Title: HSPA5 (Endoplasmic reticulum chaperone BiP) in Bos taurus

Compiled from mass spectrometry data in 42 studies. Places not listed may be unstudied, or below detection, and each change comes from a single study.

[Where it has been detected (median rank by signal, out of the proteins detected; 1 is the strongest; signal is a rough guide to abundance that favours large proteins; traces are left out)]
• 4-6 cell embryo: #3 of 1600 (1 study)
• 8-12 cell embryo: #3 of 1600 (1 study)
• testis: #6 of 4400 (1 study)
• embryo: #5 of 1700 (1 study)
• cumulus cells: #11 of 2100 (1 study)
• anterior pituitary: #16 of 3800 (1 study)
• corpus luteum: #15 of 1700 (1 study)
• oocytes: #10 of 700 (2 studies, 6 to 14)
• blastocyst: #21 of 2200 (2 studies, 8 to 34)
• arcuate nucleus: #30 of 4300 (1 study)
• MDBK cells (Bos taurus with Caprine alphaherpesvirus 1): #30 of 3100 (1 study)
• MDBK cells: #31 of 3100 (1 study)
• endometrial epithelial cells: #26 of 1700 (1 study)
• granulosa cells: #45 of 4100 (1 study)
• myoblasts: #62 of 4800 (1 study)
• kidney: #78 of 5200 (1 study)
• rumen epithelium: #61 of 3000 (1 study)
• submandibular gland: #83 of 3100 (1 study)
• peripheral blood lymphocytes: #69 of 1900 (1 study)
• liver: #46 of 720 (1 study)
• rumen wall: #48 of 560 (1 study)
• soft palate epithelial cells (Bos taurus with Foot-and-mouth disease virus): #160 of 2400 (1 study)
• milk somatic cells: #140 of 1500 (1 study)
• milk (Bos mutus with Bos taurus): #92 of 410 (1 study)
• cerebral cortex: #190 of 1200 (1 study)
• cottage cheese (microbial community with Bos taurus): #180 of 700 (1 study)
• milk: #140 of 410 (2 studies, 120 to 170)
• skeletal muscle: #260 of 940 (1 study)
• foodcrust: #150 of 230 (1 study)
• yogurt (microbial community with Bos taurus): #250 of 580 (1 study)
• longissimus thoracis muscle: #300 of 600 (1 study)
• sour cream (microbial community with Bos taurus): #250 of 400 (1 study)
• Brie cheese (microbial community with Bos taurus): #490 of 1400 (1 study)
• blood serum: #270 of 400 (1 study)
• sperm: #610 of 1700 (3 studies, 410 to 650)

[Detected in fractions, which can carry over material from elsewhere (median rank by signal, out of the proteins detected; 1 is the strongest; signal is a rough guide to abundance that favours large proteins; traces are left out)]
• liver, membranes: #14 of 1000 (1 study)
• oviduct, decellularized extracellular matrix: #79 of 2500 (1 study)
• rod outer segments, membranes: #110 of 2900 (1 study)
• articular cartilage, culture medium: #58 of 470 (1 study)
• bone, guanidine HCl extract: #69 of 620 (1 study)
• endometrium, decellularized extracellular matrix: #130 of 1900 (1 study)
• ovarian medulla, decellularized extracellular matrix: #150 of 2200 (1 study)
• ovarian cortex, decellularized extracellular matrix: #160 of 1900 (1 study)
• uterine fluid, extracellular vesicles: #180 of 1600 (2 studies, 73 to 280)
• bone, hydroxylamine extract: #90 of 410 (1 study)
• BL20 cells, extracellular vesicles (Bos taurus with Theileria annulata): #130 of 810 (1 study)
• bone, hydroxylamine extract of residue: #86 of 290 (1 study)
• heart, mitochondria: #330 of 3500 (1 study)
• fetal bovine serum, small extracellular vesicles: #180 of 800 (1 study)
• seminal plasma, extracellular vesicles: #400 of 1800 (1 study)

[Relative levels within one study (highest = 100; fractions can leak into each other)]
• oviduct decellularized extracellular matrix 100, endometrium decellularized extracellular matrix 49, ovarian medulla decellularized extracellular matrix 48, ovarian cortex decellularized extracellular matrix 42

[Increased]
• small extracellular vesicles isolated by ultracentrifugation from foetal bovine serum; heat inactivation after EV depletion vs no heat inactivation: 1.9-fold (n=3)

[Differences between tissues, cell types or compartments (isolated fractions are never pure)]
• Bos taurus decellularized extracellular matrix; endometrium vs oviduct: 2-fold lower (n=10)
• soluble fraction of lens cortex fiber cells from bovine lenses; outer cortex region 1 vs outer cortex region 2: 6.1-fold higher (n=4)